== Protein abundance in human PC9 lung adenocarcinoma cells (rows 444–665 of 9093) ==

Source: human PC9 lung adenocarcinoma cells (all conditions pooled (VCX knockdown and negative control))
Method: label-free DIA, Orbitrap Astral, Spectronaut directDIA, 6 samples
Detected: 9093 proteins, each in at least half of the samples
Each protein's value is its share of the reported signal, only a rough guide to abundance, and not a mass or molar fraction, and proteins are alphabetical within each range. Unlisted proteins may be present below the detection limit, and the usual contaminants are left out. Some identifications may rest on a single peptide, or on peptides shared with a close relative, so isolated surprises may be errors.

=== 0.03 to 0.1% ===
100816392 far upstream element-binding protein 3
103472005 antigen KI-67 isoform 1
106049528 pyruvate carboxylase, mitochondrial precursor
109452591 succinyl-CoA ligase
11056044 inorganic pyrophosphatase
11225260 DNA topoisomerase 1
11415026 60S ribosomal protein L18a
115387094 succinate dehydrogenase [ubiquinone] iron-sulfur subunit, mitochondrial precursor
11559923 eukaryotic translation initiation factor 4H isoform 1
117168248 very-long-chain (3R)-3-hydroxyacyl-[acyl-carrier protein] dehydratase 3
118572613 serine/arginine repetitive matrix protein 2
11863154 coatomer subunit delta isoform 1
119220557 multifunctional protein ADE2 isoform 2
119395758 protein diaphanous homolog 1 isoform 1
13027604 28S ribosomal protein S34, mitochondrial
13904866 60S ribosomal protein L28 isoform 2
14249342 alpha-internexin
14589847 protein transport protein Sec61 subunit alpha isoform 2 isoform a
14670350 general transcription factor II-I isoform 1
148728172 oxidoreductase HTATIP2 isoform b
14916501 40S ribosomal protein S24 isoform a
149193321 G-rich sequence factor 1 isoform 1
15011936 40S ribosomal protein S26
151101292 thioredoxin-related transmembrane protein 1 precursor
15149476 arginine--tRNA ligase, cytoplasmic
154354966 mitochondrial inner membrane protein isoform 3
156071462 ADP/ATP translocase 3
156104878 glutaminase kidney isoform, mitochondrial isoform 1 precursor
156523968 poly
156523970 alpha-2-HS-glycoprotein preproprotein
156713444 proteasome subunit alpha type-4 isoform 2
161702986 ezrin
162417971 signal peptidase complex subunit 2
166795236 tumor-associated calcium signal transducer 2 precursor
166795299 solute carrier family 2, facilitated glucose transporter member 1
167234419 thyroid hormone receptor-associated protein 3
167860126 serpin B5
17298690 poly(U)-binding-splicing factor PUF60 isoform b
17921989 tubulin alpha-4A chain isoform 1
17933772 protein S100-A16
18201905 glucose-6-phosphate isomerase isoform 2
18375623 spliceosome RNA helicase DDX39B
18379334 RNA-binding protein with serine-rich domain 1
187829185 CD59 glycoprotein preproprotein
190194386 transmembrane 9 superfamily member 3 precursor
193083122 mitochondrial import receptor subunit TOM40 homolog
193083180 cytochrome P450 4F11 precursor
19913406 DNA topoisomerase 2-alpha
19913414 AP-2 complex subunit alpha-1 isoform 1
19923142 importin subunit beta-1 isoform 1
19923231 ras-related protein Rab-6A isoform a
19923233 non-specific lipid-transfer protein isoform 1 proprotein
20070228 nucleobindin-1 precursor
20127408 trifunctional enzyme subunit alpha, mitochondrial precursor
20127454 bifunctional purine biosynthesis protein PURH
20149629 probable ATP-dependent RNA helicase DDX47 isoform 1
20149675 EF-hand domain-containing protein D2
207113160 treacle protein isoform d
21327708 nucleosome assembly protein 1-like 1
21361144 26S protease regulatory subunit 6A
21361399 serine/threonine-protein phosphatase 2A 65 kDa regulatory subunit A alpha isoform
21361454 pyrroline-5-carboxylate reductase 2 isoform 1
21361497 acyl-CoA dehydrogenase family member 9, mitochondrial
21361565 ATP synthase subunit b, mitochondrial precursor
21536326 heterogeneous nuclear ribonucleoprotein U-like protein 1 isoform a
217330568 EH domain-binding protein 1 isoform 1
217330646 activated RNA polymerase II transcriptional coactivator p15
217416343 fibrosin-1-like protein
22027554 voltage-dependent calcium channel gamma-6 subunit isoform a
221316723 N-acetyltransferase 10 isoform a
225543166 sorting and assembly machinery component 50 homolog
23097308 nesprin-1 isoform 2
23110942 proteasome subunit alpha type-5 isoform 1
23110944 proteasome subunit alpha type-6
23308577 D-3-phosphoglycerate dehydrogenase
23510448 DNA replication licensing factor MCM5
240120050 unconventional myosin-Ib isoform 1
242246985 clathrin heavy chain 2 isoform 1
24497435 26S protease regulatory subunit 8 isoform 1
24797106 FAS-associated factor 2
253970500 RNA-binding protein EWS isoform 1
262118227 cytochrome c oxidase subunit 7A2, mitochondrial precursor
27262628 nuclear autoantigenic sperm protein isoform 2
27735067 uncharacterized protein C19orf21
283436222 ATPase family AAA domain-containing protein 3A isoform 2
285002233 glycerol-3-phosphate dehydrogenase, mitochondrial precursor
29029559 exportin-2 isoform 1
291621647 membrane-associated progesterone receptor component 2
295842266 enoyl-CoA delta isomerase 1, mitochondrial isoform 2 precursor
296179427 hydroxyacyl-coenzyme A dehydrogenase, mitochondrial isoform 1 precursor
29725609 epidermal growth factor receptor isoform a precursor
299523086 mesencephalic astrocyte-derived neurotrophic factor precursor
299890793 origin recognition complex subunit 1 isoform 1
300244569 serine/arginine-rich splicing factor 11 isoform 2
30578410 dolichyl-diphosphooligosaccharide--protein glycosyltransferase subunit STT3B
311893365 calpain-1 catalytic subunit
312283701 malate dehydrogenase, cytoplasmic isoform 1
312284072 40S ribosomal protein S17-like
312836835 leukotriene-B(4) omega-hydroxylase 2 isoform b
316983124 60S ribosomal protein L36a isoform a
319655561 alpha-aminoadipic semialdehyde dehydrogenase isoform 2
32129199 SAP domain-containing ribonucleoprotein
325301072 translocon-associated protein subunit delta isoform 1 precursor
33350932 cytoplasmic dynein 1 heavy chain 1
33356547 DNA replication licensing factor MCM2
33469968 DNA replication licensing factor MCM7 isoform 1
343168770 CD166 antigen isoform 2 precursor
34485722 importin subunit alpha-3
346644849 DNA-(apurinic or apyrimidinic site) lyase
35493811 RNA-binding protein 39 isoform a
35493916 dolichyl-diphosphooligosaccharide--protein glycosyltransferase subunit 2 isoform 1 precursor
37537716 eukaryotic translation initiation factor 5
37595752 lamin-B receptor
38045942 NEDD8-activating enzyme E1 catalytic subunit isoform 1
38150007 small nuclear ribonucleoprotein-associated proteins B and B' isoform B'
388240768 reticulon-3 isoform e
392494084 eukaryotic translation initiation factor 6 isoform a
39725636 transmembrane emp24 domain-containing protein 9 precursor
403420580 sulfide:quinone oxidoreductase, mitochondrial
406719588 ER membrane protein complex subunit 1 isoform 3 precursor
410171311 RNA-binding protein 8A-like isoform 1
410991931 pyrroline-5-carboxylate reductase 2 isoform 2
41281768 cytochrome b5 isoform 1
41322923 plectin isoform 1a
41393599 coproporphyrinogen-III oxidase, mitochondrial precursor
42544159 heat shock protein 105 kDa
42558250 caprin-1 isoform 1
42716280 vigilin isoform a
42734430 polymerase I and transcript release factor
4502049 aldose reductase
4502277 sodium/potassium-transporting ATPase subunit beta-1
4502693 CD9 antigen
4502709 cyclin-dependent kinase 1 isoform 1
4502899 clathrin light chain A isoform a
4503117 cystatin-B
4503507 eukaryotic translation initiation factor 2 subunit 3
4503513 eukaryotic translation initiation factor 3 subunit I
4503519 eukaryotic translation initiation factor 3 subunit F
4503729 peptidyl-prolyl cis-trans isomerase FKBP4
4503937 protein NipSnap homolog 2 isoform 1
4504035 GMP synthase [glutamine-hydrolyzing]
4504327 trifunctional enzyme subunit beta, mitochondrial precursor
4504349 hemoglobin subunit beta
4504425 high mobility group protein B1
4505357 NADH dehydrogenase [ubiquinone] 1 alpha subcomplex subunit 4
4505763 phosphoglycerate kinase 1
4505939 DNA-directed RNA polymerase II subunit RPB1
4506193 proteasome subunit beta type-1
4506195 proteasome subunit beta type-2 isoform 1
4506289 tyrosine-protein phosphatase non-receptor type 1
4506387 UV excision repair protein RAD23 homolog B isoform 1
4506643 60S ribosomal protein L37a
4506647 60S ribosomal protein L39
4506669 60S acidic ribosomal protein P1 isoform 1
4506787 ras GTPase-activating-like protein IQGAP1
4507131 small nuclear ribonucleoprotein F
4507133 small nuclear ribonucleoprotein G
4507555 thymopoietin isoform alpha
4507793 ubiquitin-conjugating enzyme E2 N
45439306 aspartate--tRNA ligase, cytoplasmic
4557303 fatty aldehyde dehydrogenase isoform 2
4557553 emerin
45593130 guanine nucleotide-binding protein-like 3 isoform 1
4757880 mitotic checkpoint protein BUB3 isoform a
4757952 cell division control protein 42 homolog isoform 1 precursor
4758032 coatomer subunit beta'
4758040 cytochrome c oxidase subunit 6C proprotein
4759156 U1 small nuclear ribonucleoprotein A
4759302 vesicle-associated membrane protein-associated protein B/C isoform 1
4826659 F-actin-capping protein subunit beta isoform 1
49472822 eukaryotic translation initiation factor 3 subunit G
50053795 eukaryotic translation initiation factor 4B
5031571 actin-related protein 2 isoform b
5031573 actin-related protein 3 isoform 1
5031977 nicotinamide phosphoribosyltransferase precursor
5032087 splicing factor 3A subunit 1 isoform 1
50345988 ATP synthase subunit gamma, mitochondrial isoform L (liver) precursor
508772597 annexin A11 isoform 1
51479156 ATP synthase subunit g, mitochondrial
51599151 calpain small subunit 1
5174529 S-adenosylmethionine synthase isoform type-2
5174655 reticulon-3 isoform a
51873036 2-oxoglutarate dehydrogenase, mitochondrial isoform 1 precursor
52487191 endoplasmic reticulum resident protein 44 precursor
54112117 splicing factor 3B subunit 1 isoform 1
54112121 splicing factor 3B subunit 3
5453597 F-actin-capping protein subunit alpha-1
5453607 T-complex protein 1 subunit eta isoform a
5453880 acidic leucine-rich nuclear phosphoprotein 32 family member A
5453990 proteasome activator complex subunit 1 isoform 1
54607033 integrin beta-4 isoform 3 precursor
54607135 mitochondrial import receptor subunit TOM70
54792065 small ubiquitin-related modifier 1 isoform a precursor
55749577 ADP/ATP translocase 1
5729810 3-beta-hydroxysteroid-Delta(8),Delta(7)-isomerase
5729953 nuclear migration protein nudC
5729991 26S protease regulatory subunit 6B isoform 1
5802966 destrin isoform a
5803013 endoplasmic reticulum resident protein 29 isoform 1 precursor
5803036 heterogeneous nuclear ribonucleoprotein A0
5803165 protein transport protein Sec61 subunit beta
5803185 synaptophysin-like protein 1 isoform a
5803187 transaldolase
5803207 splicing factor U2AF 35 kDa subunit isoform a
58761500 obg-like ATPase 1 isoform 1
5901926 cleavage and polyadenylation specificity factor subunit 5
61835148 fragile X mental retardation syndrome-related protein 1 isoform a
62241042 bifunctional glutamate/proline--tRNA ligase
6912280 activator of 90 kDa heat shock protein ATPase homolog 1
6912676 SNW domain-containing protein 1
7019485 programmed cell death protein 6 isoform 1
7657015 tRNA-splicing ligase RtcB homolog
7657347 mitochondrial carrier homolog 2
7661958 bcl-2-associated transcription factor 1 isoform 1
7705433 eukaryotic translation initiation factor 3 subunit L isoform 1
7705696 thioredoxin domain-containing protein 12 precursor
8922331 protein mago nashi homolog 2
8923930 CDGSH iron-sulfur domain-containing protein 1
93277122 RNA-binding protein 4 isoform 1
94538354 mitochondrial-processing peptidase subunit beta precursor
94721241 isoleucine--tRNA ligase, cytoplasmic
94721354 bifunctional methylenetetrahydrofolate dehydrogenase/cyclohydrolase, mitochondrial precursor